Oxylipins in kidney of sedentary adult female F344 rats

Kidneys were taken from adult female Fischer 344 rats that served as sedentary controls in an eight-week treadmill endurance training study. The controls followed the same schedule as the trained rats but stood in a stationary treadmill lane. Oxylipins are oxidized fatty acid signalling lipids made by lipoxygenases, cyclooxygenases and cytochrome P450 enzymes, or formed by non-enzymatic oxidation. They were extracted from powdered kidney by solid-phase extraction and measured with a targeted LC-MS/MS panel.

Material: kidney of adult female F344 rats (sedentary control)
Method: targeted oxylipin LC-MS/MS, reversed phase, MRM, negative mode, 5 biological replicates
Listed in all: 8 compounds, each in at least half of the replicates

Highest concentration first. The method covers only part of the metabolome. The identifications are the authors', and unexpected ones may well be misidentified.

13-HpODE; 9-HETE; 11,12-EpETrE; 9-HOTrE: found in 3 of 5; 13-HODE; 9-HODE; 9,10-DiHOME; 14,15-EpETrE: found in 4 of 5.

The linoleic acid hydroperoxide 13-HpODE leads the list; other linoleic acid products, 13-HODE, 9-HODE and the diol 9,10-DiHOME, follow at lower levels. The arachidonic acid epoxide 11,12-EpETrE, made by cytochrome P450 epoxygenases and active in renal vascular and tubular regulation, is also prominent, while 14,15-EpETrE is minor. 13-HpODE is unstable and 9-HETE arises mainly through non-enzymatic oxidation, so part of their signal may come from oxidation during tissue handling.